ADP-ribosylation factor-related protein 1 (Arfrp1) in Mus musculus [Q8BXL7]

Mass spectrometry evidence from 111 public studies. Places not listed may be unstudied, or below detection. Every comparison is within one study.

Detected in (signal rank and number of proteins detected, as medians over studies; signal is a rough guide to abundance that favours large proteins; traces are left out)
- neural progenitor cells	rank 1500 of 6300 (1 study)
- cortical neurons	rank 1700 of 5500 (2 studies, 750 to 2600)
- pancreas	rank 2500 of 7400 (2 studies, 2200 to 2800)
- sperm	rank 1900 of 4200 (1 study)
- B16 cells	rank 2300 of 5600 (1 study)
- mini-oocytes	rank 2400 of 6000 (1 study)
- C2C12 cells	rank 3000 of 7200 (1 study)
- pancreatic islets	rank 3100 of 7200 (4 studies, 2700 to 3600)
- submandibular gland	rank 2300 of 3900 (1 study)
- fetal liver HSPCs	rank 2200 of 3800 (1 study)
- Paneth cells (Mus musculus with Salmonella enterica)	rank 2500 of 4600 (1 study)
- activated B cells	rank 3300 of 7800 (2 studies, 2600 to 4000)
- Neuro-2a cells	rank 3300 of 7200 (2 studies, 3100 to 3500)
- sublingual gland	rank 2400 of 3900 (1 study)
- morula	rank 2200 of 3300 (1 study)
- B cells	rank 3400 of 7200 (2 studies, 2500 to 4300)
- brain endothelial cells	rank 3000 of 5500 (3 studies, 3000 to 3700)
- cultured microglia	rank 3400 of 7000 (1 study)
- retina	rank 3600 of 7700 (1 study)
- Paneth cells	rank 2800 of 4600 (1 study)
- dorsal root ganglion	rank 3800 of 8800 (2 studies, 3500 to 4200)
- colon	rank 4000 of 9400 (2 studies, 2100 to 5900)
- liver-recruited macrophages	rank 2800 of 4600 (1 study)
- spinal cord stem cell cultures	rank 3700 of 7700 (1 study)
- astrocytes	rank 3600 of 6800 (2 studies, 2400 to 4700)
- round spermatids	rank 3400 of 6100 (2 studies, 2300 to 4500)
- ML-1 cells	rank 3700 of 7000 (1 study)
- BV-2 cells	rank 3700 of 7100 (2 studies, 3500 to 3900)
- B16-F10 cells	rank 3800 of 7400 (1 study)
- Hepa 1-6 cells	rank 3000 of 4500 (1 study)
- colon epithelial cells	rank 3700 of 6800 (3 studies, 3300 to 4000)
- IMG microglial cells	rank 3900 of 7700 (2 studies, 3300 to 4600)
- CD8+ T cells	rank 3800 of 7100 (6 studies, 3200 to 4600)
- full-grown oocytes	rank 2900 of 4200 (1 study)
- bone marrow-derived macrophages	rank 4100 of 7800 (3 studies, 4000 to 5600)
- hepatoma cells	rank 4400 of 8600 (1 study)
- embryonic stem cells	rank 3700 of 6200 (4 studies, 2200 to 4800)
- intestinal epithelial cells	rank 4000 of 7300 (1 study)
- preosteoclasts	rank 3600 of 5600 (1 study)
- lung fibroblasts	rank 4100 of 7100 (1 study)
- liver	rank 4000 of 6700 (4 studies, 3300 to 4700)
- liver sinusoidal endothelial cells	rank 4000 of 6500 (1 study)
- cytotoxic T cells	rank 4100 of 6800 (3 studies, 3900 to 4300)
- NIH-3T3 cells	rank 4100 of 6800 (1 study)
- γδT17 cells	rank 3900 of 6100 (1 study)
- blood progenitor cells	rank 4600 of 8300 (1 study)
- peritoneal macrophages	rank 4100 of 6800 (1 study)
- colon epithelium (Mus musculus with Citrobacter rodentium)	rank 4000 of 6300 (1 study)
- J774A.1 cells	rank 3900 of 5900 (1 study)
- spermatogonia	rank 3900 of 5900 (2 studies, 3100 to 4800)
- hepatocytes	rank 4300 of 7100 (2 studies, 3500 to 5100)
- embryonic fibroblasts	rank 4400 of 7300 (8 studies, middle half 3800 to 4800)
- mIMCD3 cells	rank 3800 of 5400 (1 study)
- microglia	rank 4400 of 7200 (4 studies, 3800 to 5700)
- spinal cord macrophages	rank 4700 of 8400 (1 study)
- lymph node T cells	rank 4300 of 7000 (1 study)
- spermatocytes	rank 4400 of 7000 (1 study)
- CD4+ T cells	rank 4400 of 7100 (5 studies, 3200 to 5100)
- testis	rank 5500 of 8600 (3 studies, 4900 to 5600)
- kidney glomerulus	rank 5600 of 8800 (1 study)
- posterior presomitic mesoderm	rank 5300 of 7800 (1 study)
- stomach	rank 5300 of 7700 (1 study)
- intestine	rank 5400 of 8000 (1 study)
- somites	rank 5400 of 7800 (1 study)
- brown adipose tissue	rank 5500 of 7900 (1 study)

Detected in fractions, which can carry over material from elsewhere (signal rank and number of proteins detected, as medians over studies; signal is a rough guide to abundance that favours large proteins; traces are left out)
- small intestinal epithelial cells, membranes	rank 1800 of 6400 (1 study)
- bone marrow, membranes	rank 2200 of 8900 (1 study)
- brain microvessels, microvascular fragments	rank 2500 of 9100 (1 study)

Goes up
- LPS + IL-4 stimulation vs naive — primary B cells from mouse lymph nodes, activated in culture — 4.1× (n=3)
- activated vs naive — primary B cells from mouse lymph nodes — 1.9× (n=3)
- LPS and IL-4 (24 h) vs naive — CD19+ B cells sorted from lymph nodes of adult C57BL/6 mice — 2.4× (n=3)
- Compound 27 Elovl1 inhibitor (7 days) vs vehicle — membrane fraction of bone marrow cells from INR leukemic mice co-cultured with bone marrow endothelial cells — 1.6× (n=3)
- CD3/CD28 activation for 48 h vs non-stimulated, empty vector — primary CD4+ T cells from mice transduced with an empty vector — 1.8× (n=4)
- lysolecithin lesion at 14 dpi vs no injection — corpus callosum of mice — quantified only in 14 dpi (n=5)
- APP NL-G-F knock-in vs wild type, 12 months old — CD11b-positive microglia isolated from cerebrum of mice — 1.8× (n=3)
- 4F mini-oocytes (day 21) vs in vivo fully grown oocytes — oocyte-like cells (mini-oocytes) induced in culture from mouse embryonic stem cells vs fully grown oocytes collected from ovaries of mice — 2.5× (n=3)
- 8F mini-oocytes (day 21) vs in vivo fully grown oocytes — oocyte-like cells (mini-oocytes) induced in culture from mouse embryonic stem cells vs fully grown oocytes collected from ovaries of mice — 2.2× (n=3)
- cycloheximide vs control — mouse NIH/3T3 fibroblasts — 2.3× (n=4)

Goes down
- MYCi361 vs untreated, both activated — primary B cells from mouse lymph nodes — 1.8× (n=3)
- day 3 vs day 0 of reprogramming, CYLD-deficient — mouse embryonic fibroblasts and early iPSC colonies during reprogramming with Yamanaka factors — 1.6× (n=3)
- postnatal day 10 vs day 5 — oocytes isolated from mouse ovaries — 1.7× (n=6)

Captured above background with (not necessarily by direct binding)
- LysoTag (L+) lysosome IP vs control (L-) IP — lysosome immunoprecipitates from liver of adult mice — 60× (n=3)

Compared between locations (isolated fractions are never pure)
- dorsal spinal cord vs dorsal root ganglia — Mus musculus — 2.3× lower (n=6)